## Homo sapiens EVL – Ena/VASP-like protein (entries 1 to 198 of 397)

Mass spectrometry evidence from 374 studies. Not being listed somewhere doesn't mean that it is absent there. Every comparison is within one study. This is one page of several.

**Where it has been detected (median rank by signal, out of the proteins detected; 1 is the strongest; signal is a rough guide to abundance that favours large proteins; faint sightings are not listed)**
* CD4+CCR6+ T cells | no. 98 of 5000 (1 study)
* umbilical cord blood | no. 92 of 2200 (1 study)
* thymus | no. 110 of 3100 (1 study)
* conventional CD4+ T cells | no. 120 of 3000 (1 study)
* ALL-SIL cells | no. 120 of 3300 (1 study)
* regulatory T cells | no. 120 of 3100 (1 study)
* naive T cells | no. 170 of 5400 (1 study)
* memory T cells | no. 190 of 5500 (1 study)
* CD3+ T cells | no. 140 of 3100 (1 study)
* monocyte-derived dendritic cells | no. 120 of 2100 (1 study)
* TEX cells | no. 220 of 6800 (1 study)
* activated CD4+ T cells | no. 160 of 3400 (1 study)
* microglia | no. 280 of 7200 (1 study)
* induced regulatory T cells | no. 200 of 3500 (1 study)
* T2 cells | no. 230 of 4700 (1 study)
* JJN-3 cells | no. 320 of 8400 (1 study)
* monocyte-derived mature dendritic cells | no. 250 of 3900 (1 study)
* PEER cells | no. 240 of 3400 (1 study)
* monocyte-derived mature dendritic cells (Homo sapiens with Human alphaherpesvirus 1) | no. 260 of 3900 (1 study)
* monocyte-derived mature dendritic cells (Homo sapiens with Human alphaherpesvirus 2) | no. 270 of 3900 (1 study)
* HPB-ALL cells | no. 250 of 3200 (1 study)
* mature monocyte-derived dendritic cells (Homo sapiens with human herpesvirus 1) | no. 270 of 3800 (1 study)
* KG-1a cells | no. 380 of 6000 (1 study)
* mature monocyte-derived dendritic cells | no. 330 of 3800 (1 study)
* CD4+ T cells | no. 390 of 5200 (4 studies, 170 to 2700)
* peripheral blood mononuclear cells | no. 420 of 5900 (5 studies, 380 to 750)
* mature monocyte-derived dendritic cells (Homo sapiens with human herpesvirus 2) | no. 370 of 3800 (1 study)
* CD8+ T cells | no. 300 of 2400 (4 studies, 76 to 1200)
* HMy2.C1R cells | no. 590 of 7700 (1 study)
* CCRF-CEM cells | no. 420 of 3600 (1 study)
* KBM-7 cells | no. 660 of 7500 (1 study)
* HSB-2 cells | no. 450 of 3300 (1 study)
* B cells | no. 430 of 2900 (3 studies, 320 to 900)
* MOLT-4 cells | no. 600 of 5600 (2 studies, 420 to 790)
* T cells | no. 520 of 3700 (7 studies, 200 to 890)
* KARPAS-45 cells | no. 500 of 3400 (1 study)
* SUP-T1 cells | no. 460 of 2700 (2 studies, 300 to 610)
* LOUCY cells | no. 590 of 3600 (1 study)
* iPSC-derived macrophages | no. 660 of 4500 (4 studies, 160 to 1000)
* THP-1 macrophages (Homo sapiens with Vaccinia virus) | no. 840 of 7200 (1 study)
* monocyte-derived macrophages | no. 670 of 4300 (9 studies, middle half 400 to 1800)
* MOLT-16 cells | no. 600 of 3400 (1 study)
* iPSC-derived microglia | no. 730 of 4800 (4 studies, 540 to 1100)
* Jurkat cells | no. 810 of 5600 (19 studies, middle half 600 to 1200)
* naive B cells | no. 620 of 3300 (2 studies, 490 to 750)
* THP-1 cells (Homo sapiens with Mycobacterium marinum) | no. 620 of 3100 (1 study)
* CD8+ CAR-T cells | no. 910 of 6400 (1 study)
* spleen | no. 650 of 3200 (1 study)
* lymphoblastoid cells | no. 700 of 3600 (2 studies, 700 to 710)
* chronic lymphocytic leukemia cells | no. 780 of 3800 (3 studies, 430 to 890)
* THP-1 macrophages | no. 740 of 3200 (11 studies, middle half 550 to 890)
* LP-1 cells | no. 1200 of 8100 (1 study)
* pleura | no. 1100 of 5500 (1 study)
* P12-ICHIKAWA cells | no. 860 of 3300 (1 study)
* mobilized peripheral blood CD34+ cells | no. 1400 of 8300 (1 study)
* tonsil | no. 970 of 3600 (2 studies, 690 to 1200)
* melanoma tumor | no. 860 of 2700 (1 study)
* CD4+ CAR-T cells | no. 1200 of 5100 (1 study)
* SEM cells | no. 1500 of 8100 (1 study)
* tumor-associated macrophages | no. 1200 of 4700 (2 studies, 990 to 1300)
* JeKo-1 cells | no. 1300 of 5500 (1 study)
* neuroepithelial stem cells | no. 1000 of 3200 (1 study)
* NCI-H929 cells | no. 1600 of 8500 (1 study)
* U1 cells (Homo sapiens with Human immunodeficiency virus 1) | no. 1400 of 6400 (1 study)
* T-ALL cells | no. 1200 of 4800 (2 studies, 1100 to 1400)
* iPSC-derived retinal pigment epithelium | no. 1600 of 7600 (1 study)
* intermediate monocytes | no. 1200 of 4100 (1 study)
* CD34+ hematopoietic stem/progenitor cells | no. 1600 of 7000 (1 study)
* differentiated neurons | no. 1100 of 3200 (1 study)
* entorhinal cortex | no. 1300 of 4800 (1 study)
* prefrontal cortex | no. 1700 of 8500 (1 study)
* pancreatic tumor | no. 1700 of 8200 (2 studies, 1600 to 1900)
* perirhinal cortex | no. 1300 of 4900 (1 study)
* frontal cortex | no. 1200 of 4100 (3 studies, 1000 to 2300)
* NALM-6 cells | no. 1700 of 8100 (1 study)
* OVCAR-8 cells | no. 1500 of 6000 (1 study)
* tumor | no. 1500 of 6200 (1 study)
* bronchoalveolar lavage fluid | no. 860 of 1900 (4 studies, 620 to 1900)
* CA1 region of hippocampus | no. 1400 of 5300 (1 study)
* lung alveoli | no. 830 of 1700 (1 study)
* temporal cortex | no. 1500 of 5300 (1 study)
* RS4;11 cells | no. 1600 of 5800 (1 study)
* iPSC-derived dopaminergic neurons | no. 2000 of 8800 (1 study)
* pelvis bone marrow | no. 1600 of 5500 (1 study)
* colon submucosa/wall | no. 1200 of 3000 (1 study)
* U937 cells | no. 1700 of 5800 (5 studies, 1300 to 3700)
* iPSC-derived cortical neurons | no. 1500 of 4600 (1 study)
* lymphoma cell lines | no. 2100 of 9100 (1 study)
* OCI-Ly1 cells | no. 2000 of 7900 (1 study)
* hCMEC/D3 cells | no. 1300 of 3200 (1 study)
* neurons | no. 1700 of 5800 (1 study)
* colorectal tumor | no. 2300 of 10000 (1 study)
* KG-1 cells | no. 1800 of 6000 (1 study)
* MUTZ-3 cells | no. 1600 of 4200 (1 study)
* lymph node perfusate | no. 920 of 1500 (1 study)
* iPSC-derived midbrain dopaminergic neurons | no. 2000 of 6800 (2 studies)
* head and neck squamous cell carcinoma tumor | no. 2300 of 9200 (1 study)
* vertebra | no. 1800 of 5700 (1 study)
* white matter | no. 2000 of 6900 (1 study)
* skull bone marrow | no. 1600 of 4300 (1 study)
* Ramos cells | no. 1900 of 5500 (4 studies, 960 to 2000)
* skin-derived mast cells | no. 1600 of 4100 (1 study)
* macrophages | no. 1500 of 3600 (2 studies, 1200 to 1800)
* Burkitt lymphoma tumor | no. 1800 of 4900 (1 study)
* MOLM-13 cells | no. 1800 of 4800 (4 studies, 660 to 3700)
* jejunal mucosa | no. 2000 of 6400 (1 study)
* double-positive cells | no. 1900 of 5800 (1 study)
* low-density neutrophils | no. 1500 of 3100 (1 study)
* leukemic stem/progenitor cells | no. 2300 of 7800 (1 study)
* circulating osteoprogenitor cells | no. 1400 of 2900 (1 study)
* OCI-AML5 cells | no. 2000 of 5900 (1 study)
* OCI-AML3 cells | no. 2100 of 6000 (1 study)
* lung | no. 1600 of 3400 (7 studies, 640 to 3000)
* jejunal enterocytes | no. 2100 of 6200 (1 study)
* peripheral blood leukocytes | no. 1700 of 4100 (1 study)
* midbrain organoids | no. 1800 of 4400 (2 studies, 1200 to 2300)
* mammary epithelial and breast cancer cell lines | no. 1800 of 4300 (1 study)
* NB4 cells | no. 1900 of 4900 (2 studies, 880 to 2900)
* AML blasts | no. 1900 of 5000 (1 study)
* iPSC-derived neural cells | no. 2500 of 8300 (1 study)
* Flp-In T-REx 293 cells | no. 2500 of 8300 (1 study)
* breast tumor | no. 1800 of 4100 (7 studies, 880 to 2700)
* induced neurons | no. 2200 of 6400 (3 studies, 2000 to 3300)
* metastatic pancreatic ductal adenocarcinoma tumor | no. 2300 of 7000 (1 study)
* oral squamous cell carcinoma tissue | no. 1200 of 1700 (1 study)
* cerebral cortex | no. 2100 of 5500 (4 studies, 1900 to 2600)
* iPSC-derived neuronal cells | no. 2500 of 7600 (1 study)
* tumor interstitial fluid | no. 1300 of 2200 (1 study)
* skull | no. 2100 of 5100 (1 study)
* OCI cells | no. 1600 of 2900 (1 study)
* premotor cortex | no. 1800 of 3700 (1 study)
* sonicate fluid | no. 1500 of 2700 (1 study)
* ileum | no. 1800 of 3500 (1 study)
* cortical neurons | no. 1400 of 2200 (1 study)
* melanoma | no. 2300 of 6100 (2 studies, 1700 to 2900)
* breast | no. 2400 of 6600 (2 studies, 2000 to 2800)
* peripheral blood AML blasts | no. 2300 of 5500 (1 study)
* SK-N-BE(2) cells | no. 2700 of 7600 (1 study)
* Kasumi-1 cells | no. 2000 of 4200 (1 study)
* neutrophils | no. 1700 of 2900 (1 study)
* cardiac fibroblasts | no. 1900 of 3900 (1 study)
* lung tumor | no. 2300 of 5700 (4 studies, 1900 to 2700)
* ME-1 cells | no. 2400 of 5800 (1 study)
* motor cortex | no. 1700 of 3000 (1 study)
* iPSC-derived endothelial cells | no. 2600 of 6700 (1 study)
* MCF-7 cells | no. 2300 of 5200 (14 studies, middle half 1900 to 3200)
* THP-1 cells (Homo sapiens with Semliki Forest virus) | no. 2300 of 4900 (1 study)
* hippocampus | no. 2100 of 4200 (3 studies, 940 to 2600)
* iPSC-derived neurons | no. 2800 of 6900 (3 studies, 2500 to 4200)
* ovarian tumor | no. 3000 of 8100 (2 studies, 2900 to 3100)
* bone marrow plasma cells | no. 2600 of 5900 (1 study)
* cortical organoids | no. 2400 of 4900 (3 studies, 2300 to 3200)
* medulloblastoma tumor | no. 3100 of 8300 (1 study)
* colon | no. 2400 of 4800 (3 studies, 1200 to 2400)
* pluripotent stem cell-derived neurons | no. 2200 of 4100 (1 study)
* AML cells | no. 2700 of 6000 (3 studies, 1100 to 3900)
* PLB-985 cells | no. 2700 of 5900 (1 study)
* MCF7 and T47D cells | no. 3100 of 7400 (1 study)
* acute myeloid leukemia cells | no. 2300 of 4300 (1 study)
* monocytes | no. 1900 of 3000 (3 studies, 1000 to 2000)
* right atrial appendage | no. 2300 of 3900 (1 study)
* THP-1 cells | no. 2600 of 5100 (15 studies, middle half 1100 to 3300)
* urinary bladder | no. 2400 of 4600 (1 study)
* vertebra bone marrow | no. 2700 of 5400 (1 study)
* peripheral blood leukemia cells | no. 2700 of 5600 (3 studies, 2500 to 3000)
* oral squamous cell carcinoma | no. 2500 of 4600 (1 study)
* pancreatic neuroendocrine neoplasm | no. 3100 of 7000 (1 study)
* monocytes (Homo sapiens with Zika virus) | no. 2000 of 2800 (1 study)
* BT-474 cells | no. 3300 of 8000 (2 studies, 3200 to 3500)
* medulloblastoma | no. 3300 of 7700 (2 studies, 3100 to 3500)
* trophectoderm-like cells | no. 3500 of 8600 (1 study)
* HL-60 cells | no. 2600 of 4800 (2 studies, 2200 to 3000)
* meninges | no. 2100 of 3100 (1 study)
* esophagus | no. 3000 of 6000 (1 study)
* pelvis | no. 2900 of 5400 (1 study)
* HCC1937 cells | no. 2500 of 4100 (1 study)
* telencephalic organoids | no. 3000 of 5900 (1 study)
* colon mucosa | no. 2700 of 4600 (2 studies, 2600 to 2800)
* brain | no. 2800 of 5100 (3 studies, 2800 to 3700)
* KCNR cells | no. 3700 of 8700 (1 study)
* right atrium | no. 2900 of 5200 (2 studies, 2400 to 3400)
* neural progenitor cells | no. 3400 of 7300 (3 studies, 2800 to 4200)
* H4 neuroglioma cells | no. 2400 of 3500 (1 study)
* MDA-MB-231 cells | no. 3400 of 7300 (2 studies, 3100 to 3700)
* MV4-11 cells | no. 3300 of 6700 (5 studies, 1600 to 3700)
* cerebral organoids | no. 3400 of 6800 (5 studies, 2300 to 3700)
* hippocampal graft (Homo sapiens with Mus musculus) | no. 3600 of 7600 (1 study)
* NB1 cells | no. 3800 of 8300 (2 studies, 3700 to 3900)
* SET-2 cells | no. 3200 of 5900 (1 study)
* MAST109 cells | no. 3900 of 8700 (1 study)
* CD34+ bone marrow cells | no. 2700 of 4100 (1 study)
* Mono-Mac-6 cells | no. 3300 of 6000 (1 study)
* OPM-2 cells | no. 3800 of 8100 (1 study)
* cerebellum | no. 2600 of 3800 (1 study)
* OCI-AML2 cells | no. 3300 of 6100 (1 study)
* T47D cells | no. 2600 of 3800 (1 study)
* substantia nigra | no. 3100 of 5200 (1 study)
* MM6 cells | no. 3300 of 5900 (1 study)